**Caenorhabditis elegans Y113G7A.3 (Protein transport protein SEC23)**

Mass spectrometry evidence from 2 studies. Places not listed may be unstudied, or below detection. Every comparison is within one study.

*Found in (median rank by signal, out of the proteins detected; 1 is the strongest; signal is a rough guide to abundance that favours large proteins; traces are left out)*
* L4 larva | rank 880 of 6000 (1 study)
* whole body | rank 1300 of 5800 (2 studies, 450 to 2200)

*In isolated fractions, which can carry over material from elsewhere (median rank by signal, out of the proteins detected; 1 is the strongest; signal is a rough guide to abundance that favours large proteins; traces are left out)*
* L4 larva, mitochondria | rank 1000 of 5900 (1 study)